Fatty acids and oxylipins in blood plasma of sham-operated mice

Plasma was taken from mice given a sham operation, the control for abdominal aortic constriction, a surgical model of pressure-overload cardiac hypertrophy. A targeted LC-MS/MS panel measured free polyunsaturated fatty acids and their oxidized products (oxylipins). The panel includes epoxyeicosatrienoic acids (EETs), which cytochrome P450 epoxygenases make from arachidonic acid and soluble epoxide hydrolase converts to dihydroxy forms (DHETs).

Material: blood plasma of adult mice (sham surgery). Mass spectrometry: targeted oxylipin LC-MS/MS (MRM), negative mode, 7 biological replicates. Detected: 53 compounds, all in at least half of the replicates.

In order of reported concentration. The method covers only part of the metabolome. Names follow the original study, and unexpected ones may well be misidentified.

1. DHA
2. 13-HODE
3. EPA
4. 13-OxoODE
5. EpOME
6. 12-HETE
7. Docosapentaenoic acid
8. 15-HETE
9. 4-HDoHE
10. 5-HETE
11. 19,20-EDP
12. 20-HDoHE
13. TXB2
14. 14-HDoHE
15. 18-HEPE
16. 12-HEPE
17. 15-oxoETE
18. 11-HETE
19. 5-oxoETE
20. 5,6-EEQ
21. 17-HDoHE
22. 5-HEPE
23. 8-HDoHE
24. 14,15-EET
25. 8,9-EET
26. Lipoxin A4
27. PGD2
28. 9-HETE
29. 8-HETE
30. PGE2
31. 16,17-EDP
32. 7-HDoHE
33. 13-HDoHE
34. 10-HDoHE
35. 17,18-EEQ
36. 9-HEPE
37. 8,9-EEQ
38. 11-HDoHE
39. 14,15-DiHETE
40. 15-HEPE
41. PGF2a
42. 11-HEPE
43. 14,15-EEQ
44. 11,12-EEQ
45. 16-HETE
46. 5,6-DiHETE
47. 17,18-DiHETE
48. 19-HETE [seen in 4 of 7]
49. 18-HETE
50. 15d-PGJ2
51. TXB3
52. PGJ2 [seen in 6 of 7]
53. 6-Keto-prostaglandin F1alpha

Free docosahexaenoic acid (DHA) far exceeds every oxidized product. Linoleic acid derivatives (13-HODE, 13-oxoODE and EpOME) come next, along with EPA. 12-HETE, a product of platelet 12-lipoxygenase, ranks high and may partly reflect platelet activation during blood collection; the EETs are present only at low levels.